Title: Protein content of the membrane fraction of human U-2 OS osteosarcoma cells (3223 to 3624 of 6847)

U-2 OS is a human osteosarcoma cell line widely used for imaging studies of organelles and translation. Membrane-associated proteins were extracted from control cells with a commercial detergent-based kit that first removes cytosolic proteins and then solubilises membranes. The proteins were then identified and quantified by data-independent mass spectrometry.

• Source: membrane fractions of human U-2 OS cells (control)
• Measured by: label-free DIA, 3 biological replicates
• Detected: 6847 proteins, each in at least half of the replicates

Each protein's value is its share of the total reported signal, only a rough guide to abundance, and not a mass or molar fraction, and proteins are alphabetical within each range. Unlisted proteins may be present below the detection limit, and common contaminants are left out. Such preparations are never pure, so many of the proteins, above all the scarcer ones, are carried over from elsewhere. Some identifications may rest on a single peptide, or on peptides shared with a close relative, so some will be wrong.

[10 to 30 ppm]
gene name,protein id,annotated in
AAGAB,Q6PD74,cytoplasm and cytosol
ABCB1,P08183,cell membrane and apical cell membrane
ABCD4,O14678,endoplasmic reticulum and lysosome
ABCF3,Q9NUQ8,
ABHD6,Q9BV23,late endosome membrane and lysosome
ABRAXAS1,Q6UWZ7,nucleus
ACADL,P28330,mitochondrion
ACAT2,Q9BWD1,cytoplasm and cytosol
ACBD5,Q5T8D3,peroxisome
ACOT8,O14734,peroxisome
ACP1,P24666,cytoplasm
ADAM17,P78536,cell membrane
ADGB,Q8N7X0,cell projection and cilium
ADH5,P11766,cytoplasm
ADPRS,Q9NX46,nucleus and cytoplasm
AIP,O00170,cytoplasm
AJUBA,Q96IF1,cytoplasm and cytoskeleton
AK1,P00568,cytoplasm
AKAP10,O43572,mitochondrion and membrane
AMMECR1L,Q6DCA0,
ANAPC2,Q9UJX6,
ANKRD11,Q6UB99,nucleus
ANP32E,Q9BTT0,cytoplasm and nucleus
ANTXR1,Q9H6X2,cell membrane and cell projection
APOE,P02649,secreted and extracellular space
ARID1A,O14497,nucleus
ARL2,P36404,mitochondrion and cytoplasm
ARMCX2,Q7L311,mitochondrion
ARMT1,Q9H993,
ASCC2,Q9H1I8,nucleus
ATP2C1,P98194,Golgi
ATP6V0A2,Q9Y487,cell membrane and endosome membrane
ATRAID,Q6UW56,nucleus and cell membrane
AVL9,Q8NBF6,recycling endosome and membrane
B4GAT1,O43505,Golgi
BAG3,O95817,nucleus and cytoplasm
BCCIP,Q9P287,nucleus and cytoplasm
BIRC5,O15392,cytoplasm and nucleus
BLM,P54132,nucleus
BOD1,Q96IK1,cytoplasm and cytoskeleton
BRD4,O60885,nucleus and chromosome
BRPF3,Q9ULD4,nucleus
BTN2A1,Q7KYR7,membrane
C3orf38,Q5JPI3,
C9JQL5,C9JQL5,membrane
CAPN1,P07384,cytoplasm and cell membrane
CAVIN2,O95810,cytoplasm and cytosol
CCN1,O00622,secreted
CD46,P15529,cytoplasmic vesicle and secretory vesicle
CD58,P19256,cell membrane
CDC26,Q8NHZ8,nucleus
CDCA5,Q96FF9,nucleus and chromosome
CDK9,P50750,nucleus and cytoplasm
CDKN2AIP,Q9NXV6,nucleus and nucleoplasm
CDYL2,Q8N8U2,nucleus
CELF1,Q92879,nucleus and cytoplasm
CEMIP2,Q9UHN6,cell membrane
CES2,O00748,endoplasmic reticulum
CHMP3,Q9Y3E7,cytoplasm and cytosol
CHPF,Q8IZ52,Golgi and cytoplasm
CHTOP,Q9Y3Y2,nucleus and nucleolus
CIAO2A,Q9H5X1,cytoplasm
CIT,O14578,cytoplasm
CKS1B,P61024,
CLCC1,Q96S66,endoplasmic reticulum
CLEC16A,Q2KHT3,endosome membrane and lysosome
CLUH,O75153,cytoplasm and cytoplasmic granule
COASY,Q13057,cytoplasm and mitochondrion
COG5,Q9UP83,cytoplasm and cytosol
COL6A2,P12110,secreted and extracellular space
COMTD1,Q86VU5,membrane
COPS4,Q9BT78,cytoplasm and nucleus
COPS6,Q7L5N1,nucleus and cytoplasm
COPS8,Q99627,cytoplasm and nucleus
COX19,Q49B96,cytoplasm and cytosol
COX7A2L,O14548,mitochondrion
CPSF4,O95639,nucleus
CRACR2A,Q9BSW2,cytoplasm and cytoskeleton
CREG1,O75629,secreted
CRIP2,P52943,
CSF2RA,P15509,cell membrane and secreted
CSNK1G3,Q9Y6M4,cytoplasm
CSRP2,Q16527,nucleus
CUL1,Q13616,
CWC15,Q9P013,nucleus
CWC22,Q9HCG8,nucleus
DCTN6,O00399,cytoplasm and cytoskeleton
DHRS1,Q96LJ7,endoplasmic reticulum
DHX16,O60231,nucleus and nucleoplasm
DHX40,Q8IX18,
DHX57,Q6P158,
DLG5,Q8TDM6,cell junction and cell membrane
DLGAP5,Q15398,nucleus and cytoplasm
DOLK,Q9UPQ8,endoplasmic reticulum
DPM3,Q9P2X0,endoplasmic reticulum
DUS3L,Q96G46,
DYNC1LI2,O43237,cytoplasm and cytoskeleton
ECHDC3,Q96DC8,mitochondrion
ECPAS,Q5VYK3,endoplasmic reticulum and endosome
EFR3A,Q14156,cell membrane and cytoplasm
EHMT1,Q9H9B1,nucleus and chromosome
EIF3H,O15372,cytoplasm
ELP1,O95163,cytoplasm and nucleus
EMC10,Q5UCC4,endoplasmic reticulum and secreted
ENAH,Q8N8S7,cytoplasm and cytoskeleton
ENTPD6,O75354,Golgi and secreted
EP300,Q09472,cytoplasm and nucleus
ERCC2,P18074,nucleus and cytoplasm
ERCC3,P19447,nucleus
EXOG,Q9Y2C4,mitochondrion
FAM210B,Q96KR6,mitochondrion
FAM234B,A2RU67,membrane and Golgi
FANCI,Q9NVI1,nucleus and cytoplasm
FARS2,O95363,mitochondrion
FAT1,Q14517,cell membrane and nucleus
FBP1,P09467,
FBXO17,Q96EF6,
FCGRT,P55899,cell membrane and endosome membrane
FGF6,P10767,secreted and extracellular space
FHOD1,Q9Y613,cytoplasm and cytoskeleton
FKBP1A,P62942,cytoplasm and cytosol
FRG1,Q14331,nucleus and cajal body
FRMD8,Q9BZ67,cytoplasm and cytosol
G6PC3,Q9BUM1,endoplasmic reticulum
GATAD1,Q8WUU5,nucleus
GATD1,Q8NB37,secreted and early endosome
GDAP2,Q9NXN4,
GDPD1,Q8N9F7,cytoplasm and membrane
GFUS,Q13630,
GLRX,P35754,cytoplasm
GLT1D1,Q96MS3,secreted
GNG2,P59768,cell membrane
GPAT3,Q53EU6,endoplasmic reticulum
GPR89A/GPR89B,B7ZAQ6,Golgi
GPS1,Q13098,cytoplasm and nucleus
GPX4,P36969,mitochondrion and cytoplasm
GPX7,Q96SL4,secreted
GSN,P06396,cytoplasm and cytoskeleton
GUCD1,Q96NT3,
HAPLN1,P10915,secreted and extracellular space
HLA-F,P30511,cell membrane and early endosome membrane
HPRT1,P00492,cytoplasm
HPSE,Q9Y251,lysosome and secreted
HRAS,P01112,cell membrane and Golgi
HSCB,Q8IWL3,cytoplasm and mitochondrion
HSPA2,P54652,cytoplasm and cytoskeleton
ICOSLG,O75144,cell membrane
IFI30,P13284,secreted and lysosome
IGF1R,P08069,cell membrane
INTS9,Q9NV88,nucleus and cytoplasm
IRF2BP1,Q8IU81,nucleus
ISG20L2,Q9H9L3,nucleus and nucleolus
ITGB8,P26012,cell membrane
JPT2,Q9H910,cytoplasm and nucleus
KCTD17,Q8N5Z5,cytoplasm
KCTD2,Q14681,
KIAA0319L,Q8IZA0,cytoplasmic granule membrane and Golgi
KIDINS220,Q9ULH0,membrane and late endosome
KIF2A,O00139,cytoplasm and cytoskeleton
KIF4A,O95239,nucleus and cytoplasm
KLC2,Q9H0B6,cytoplasm and cytoskeleton
KRT87P,A6NCN2,
KYAT3,Q6YP21,
LAMB3,Q13751,secreted and extracellular space
LGALS8,O00214,cytoplasmic vesicle and cytoplasm
LIAS,O43766,mitochondrion
LIN37,Q96GY3,
LIN9,Q5TKA1,nucleus and nucleoplasm
LIPA,P38571,lysosome
LOX,P28300,secreted and extracellular space
LPGAT1,Q92604,endoplasmic reticulum
LRATD2,Q96KN1,
LRP10,Q7Z4F1,membrane and coated pit
LRP1B,Q9NZR2,membrane
LRP6,O75581,cell membrane and endoplasmic reticulum
LRRC47,Q8N1G4,
LRRN1,Q6UXK5,membrane
LRWD1,Q9UFC0,nucleus and chromosome
LSM6,P62312,cytoplasm and nucleus
LUC7L2,Q9Y383,nucleus and nucleoplasm
LUM,P51884,secreted and extracellular space
MACROD1,Q9BQ69,nucleus
MAD1L1,Q9Y6D9,nucleus and chromosome
MAN1B1,Q9UKM7,endoplasmic reticulum
MAP1S,Q66K74,nucleus and cytoplasm
MAPK14,Q16539,cytoplasm and nucleus
MAT2A,P31153,
MCM3AP,O60318,nucleus and nuclear pore complex
MED15,Q96RN5,cytoplasm and nucleus
METTL17,Q9H7H0,mitochondrion
MGAT5,Q09328,Golgi and secreted
MICU1,Q9BPX6,mitochondrion
MICU2,Q8IYU8,mitochondrion
MMP2,P08253,secreted and extracellular space
MMS19,Q96T76,nucleus and cytoplasm
MOV10,Q9HCE1,cytoplasm and p-body
MPP7,Q5T2T1,membrane and lateral cell membrane
MRM3,Q9HC36,mitochondrion
MSI2,Q96DH6,cytoplasm
MSRA,Q9UJ68,mitochondrion and cytoplasm
MT-ND6,P03923,mitochondrion
MTERF4,Q7Z6M4,mitochondrion
MTHFS,P49914,cytoplasm
MTIF2,P46199,mitochondrion
MTMR2,Q13614,cytoplasm and early endosome membrane
MVD,P53602,cytoplasm
MYL6B,P14649,
MYO5A,Q9Y4I1,
NAGA,P17050,lysosome
NAGLU,P54802,lysosome
NAP1L4,Q99733,nucleus and cytoplasm
NCK2,O43639,cytoplasm and endoplasmic reticulum
NDC80,O14777,nucleus and chromosome
NDUFAF3,Q9BU61,nucleus and mitochondrion
NDUFB11,Q9NX14,mitochondrion
NEDD4L,Q96PU5,cytoplasm and Golgi
NEDD8,Q15843,nucleus
NELFA,Q9H3P2,nucleus
NHERF2,Q15599,endomembrane system and nucleus
NISCH,Q9Y2I1,cell membrane and cytoplasm
NKRF,O15226,nucleus and nucleolus
NLGN2,Q8NFZ4,cell membrane and postsynaptic cell membrane
NME6,O75414,
NOM1,Q5C9Z4,nucleus and nucleolus
NOMO3,P69849,endoplasmic reticulum
NSUN5,Q96P11,nucleus and nucleolus
NUBP2,Q9Y5Y2,nucleus and cytoplasm
NUSAP1,Q9BXS6,cytoplasm and nucleus
OLFM2,O95897,secreted and synapse
OR8K3,Q8NH51,cell membrane
ORC5,O43913,nucleus and chromosome
OSBPL2,Q9H1P3,cytoplasm and cytosol
P3H2,Q8IVL5,endoplasmic reticulum and sarcoplasmic reticulum
PALM,O75781,cell membrane and cell projection
PARD3,Q8TEW0,cytoplasm and endomembrane system
PARG,Q86W56,nucleus and cytoplasm
PARP4,Q9UKK3,cytoplasm and nucleus
PARS2,Q7L3T8,mitochondrion
PCF11,O94913,nucleus
PCIF1,Q9H4Z3,nucleus
PDCL3,Q9H2J4,cytoplasm and perinuclear region
PDS5B,Q9NTI5,nucleus
PEX11B,O96011,peroxisome
PFDN1,O60925,
PHRF1,Q9P1Y6,
PIP4K2A,P48426,cell membrane and nucleus
PKMYT1,Q99640,endoplasmic reticulum and Golgi
PLAA,Q9Y263,nucleus and cytoplasm
PLD1,Q13393,cytoplasm and perinuclear region
PLEKHG3,A1L390,cytoplasm and cytoskeleton
PLPP3,O14495,cell membrane and basolateral cell membrane
PNPO,Q9NVS9,
PODXL2,Q9NZ53,membrane
POMGNT1,Q8WZA1,Golgi
POP7,O75817,nucleus and nucleolus
PPIF,P30405,mitochondrion
PPIG,Q13427,nucleus
PPIL1,Q9Y3C6,nucleus
PPM1G,O15355,cytoplasm and membrane
PRAME,P78395,nucleus and chromosome
PREPL,Q4J6C6,cytoplasm and cytosol
PRKAB2,O43741,
PRKACB,P22694,cytoplasm and cell membrane
PRKCE,Q02156,cytoplasm and cytoskeleton
PRKD1,Q15139,cytoplasm and cell membrane
PRPF38A,Q8NAV1,nucleus
PRPSAP1,Q14558,
PTDSS2,Q9BVG9,endoplasmic reticulum
PXMP2,Q9NR77,peroxisome
QDPR,P09417,
QTRT2,Q9H974,cytoplasm and mitochondrion
RAB27B,O00194,membrane and late endosome
RAB39B,Q96DA2,cell membrane and cytoplasmic vesicle membrane
RAB4B,P61018,cell membrane and early endosome membrane
RABL3,Q5HYI8,
RAD51C,O43502,nucleus and cytoplasm
RAI14,Q9P0K7,cytoplasm and cytoskeleton
RBM34,P42696,nucleus and nucleolus
RBMS1,P29558,nucleus
RCOR1,Q9UKL0,nucleus
RDH14,Q9HBH5,
RHEB,Q15382,endomembrane system and lysosome
RHOBTB3,O94955,Golgi
RIN1,Q13671,cytoplasm and membrane
RIN3,Q8TB24,cytoplasm and cytoplasmic vesicle
RLF,Q13129,nucleus
RMI2,Q96E14,nucleus
RNF20,Q5VTR2,nucleus
RNF25,Q96BH1,cytoplasm
RNH1,P13489,cytoplasm and nucleus
ROBO1,Q9Y6N7,cell membrane and cell projection
RPA1,P27694,nucleus and pml body
RPL37A,P61513,cytoplasm
RPS15,P62841,cytoplasm
RPS29,P62273,cytoplasm and cytosol
RTF2,Q9BY42,chromosome
S100A6,P06703,nucleus and cytoplasm
SAAL1,Q96ER3,nucleus
SAR1B,Q9Y6B6,endoplasmic reticulum and Golgi
SART3,Q15020,nucleus and nucleoplasm
SDCBP,O00560,cell junction and focal adhesion
SEC14L1,Q92503,cytoplasm and Golgi
SEC24D,O94855,cytoplasmic vesicle and copii-coated vesicle membrane
SELENOT,P62341,endoplasmic reticulum
SETD9,Q8NE22,
SGPP1,Q9BX95,endoplasmic reticulum and cell membrane
SH3BGRL,O75368,cytoplasm and cytosol
SKIC8,Q9GZS3,nucleus and cytoplasm
SLC20A1,Q8WUM9,cell membrane
SLC29A2,Q14542,apical cell membrane and basolateral cell membrane
SLC37A3,Q8NCC5,endoplasmic reticulum and lysosome
SLC52A2,Q9HAB3,cell membrane
SLMAP,Q14BN4,cell membrane and sarcolemma
SLTM,Q9NWH9,nucleus
SMAP1,Q8IYB5,cell membrane
SMC4,Q9NTJ3,nucleus and cytoplasm
SMIM12,Q96EX1,membrane
SMN1,Q16637,nucleus and gem
SNTA1,Q13424,cell membrane and sarcolemma
SNX17,Q15036,cytoplasm and early endosome
SORD,Q00796,mitochondrion and cell projection
SPATA20,Q8TB22,secreted
SPC25,Q9HBM1,nucleus and chromosome
SQSTM1,Q13501,cytoplasmic vesicle and autophagosome
SREK1,Q8WXA9,nucleus
SRFBP1,Q8NEF9,cytoplasm and perinuclear region
SSU72,Q9NP77,nucleus and cytoplasm
STARD3,Q14849,late endosome membrane
STX6,O43752,Golgi and recycling endosome membrane
SUDS3,Q9H7L9,nucleus
SUGP1,Q8IWZ8,nucleus
SUGT1,Q9Y2Z0,cytoplasm and nucleus
SYNGR3,O43761,cytoplasmic vesicle and secretory vesicle
SYNRG,Q9UMZ2,cytoplasm and Golgi
SYT11,Q9BT88,cytoplasmic vesicle membrane and perikaryon
TAX1BP3,O14907,cytoplasm and nucleus
TBC1D10A,Q9BXI6,cell projection and microvillus
TCF20,Q9UGU0,nucleus
TCTN3,Q6NUS6,membrane
TEAD3,Q99594,nucleus
TERF2,Q15554,nucleus and chromosome
TFG,Q92734,endoplasmic reticulum
THEM6,Q8WUY1,secreted
TIMM23,O14925,mitochondrion
TM2D1,Q9BX74,membrane
TMC6,Q7Z403,endoplasmic reticulum and Golgi
TMEM106B,Q9NUM4,late endosome membrane and lysosome
TMEM138,Q9NPI0,vacuole and cell projection
TMEM160,Q9NX00,mitochondrion
TMEM179B,Q7Z7N9,membrane
TMEM256,Q8N2U0,membrane
TMEM38B,Q9NVV0,endoplasmic reticulum
TMEM40,Q8WWA1,membrane
TMEM50A,O95807,membrane
TMEM68,Q96MH6,endoplasmic reticulum
TMEM87A,Q8NBN3,cell membrane and Golgi
TNS1,Q9HBL0,cell surface and cell junction
TOR4A,Q9NXH8,membrane
TPRKB,Q9Y3C4,cytoplasm and cytosol
TPST1,O60507,Golgi
TRAM2,Q15035,membrane
TRIM32,Q13049,cytoplasm and mitochondrion
TRIM33,Q9UPN9,nucleus
TRIM56,Q9BRZ2,cytoplasm
TRIO,O75962,cytoplasm and cell projection
TRIT1,Q9H3H1,mitochondrion and cytoplasm
TRPM4,Q8TD43,cell membrane and endoplasmic reticulum
TTC27,Q6P3X3,
TTI1,O43156,cytoplasm
TTK,P33981,
TTLL12,Q14166,cytoplasm and midbody
TUBG1,P23258,cytoplasm and cytoskeleton
TUBGCP2,Q9BSJ2,cytoplasm and cytoskeleton
TWF1,Q12792,cytoplasm and cytoskeleton
UBA6,A0AVT1,
UBE2E3,Q969T4,nucleus and cytoplasm
UBE2G2,P60604,endoplasmic reticulum and lipid droplet
UBE4A,Q14139,cytoplasm
UBTF,P17480,nucleus and nucleolus
UPF2,Q9HAU5,cytoplasm and perinuclear region
UQCRQ,O14949,mitochondrion
USP24,Q9UPU5,
USP33,Q8TEY7,cytoplasm and perinuclear region
USP9X,Q93008,cytoplasm and cytosol
VLDLR,P98155,cell membrane and membrane
VPS29,Q9UBQ0,cytoplasm and membrane
VPS33A,Q96AX1,cytoplasmic vesicle and late endosome membrane
VPS41,P49754,endosome membrane and late endosome membrane
VPS4A,Q9UN37,late endosome membrane and midbody
VTA1,Q9NP79,cytoplasm and endosome membrane
VTI1A,Q96AJ9,cytoplasmic vesicle and Golgi
WAPL,Q7Z5K2,nucleus and chromosome
WASF2,Q9Y6W5,cytoplasm and cytoskeleton
WASHC4,Q2M389,early endosome
WASHC5,Q12768,cytoplasm and cytosol
WNT5A,P41221,secreted and extracellular space
XPO7,Q9UIA9,cytoplasm and nucleus
YBX3,P16989,cytoplasm and nucleus
YIF1A,O95070,endoplasmic reticulum and Golgi
ZC3HC1,Q86WB0,nucleus
ZFYVE1,Q9HBF4,Golgi and endoplasmic reticulum
ZMYND8,Q9ULU4,nucleus and chromosome